Fecal organic acids in mice 24 hours after a single 5% carbon tetrachloride injection versus olive oil controls

Carbon tetrachloride (CCl4) is a liver toxin that is activated by cytochrome P450 enzymes, mainly CYP2E1, into a radical that causes acute hepatocyte necrosis. To model acute hepatitis, mice received eleven olive oil injections over four weeks and then one intraperitoneal injection of 5% CCl4. Controls received olive oil only. Feces were collected 24 hours after the last injection and analysed with a targeted LC-MS panel of organic acids in negative ion mode.

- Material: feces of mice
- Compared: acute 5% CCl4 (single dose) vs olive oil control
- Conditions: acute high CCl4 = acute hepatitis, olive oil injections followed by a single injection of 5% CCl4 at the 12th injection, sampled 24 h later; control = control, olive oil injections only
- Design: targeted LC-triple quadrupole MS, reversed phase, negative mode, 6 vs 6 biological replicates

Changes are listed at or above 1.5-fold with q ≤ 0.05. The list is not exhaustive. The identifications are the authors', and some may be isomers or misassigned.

Of 16 compounds tested, 1 was higher and 3 lower in “acute high CCl4” than in “control”.

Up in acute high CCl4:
2-Phosphoglyceric acid: 1.8x, 6/6 agree.

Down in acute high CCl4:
Deoxycholic acid: 5.6x, 6/6 agree; 4-Hydroxyphenylacetic acid: 2.3x, 6/6 agree; Docosahexaenoic acid: 2x, 6/6 agree.

Deoxycholic acid, a secondary bile acid that gut bacteria make from cholic acid secreted in bile, is markedly lower after the acute dose. 4-Hydroxyphenylacetic acid, a microbial product of tyrosine metabolism, and docosahexaenoic acid are also reduced, while the glycolytic intermediate 2-phosphoglyceric acid is higher.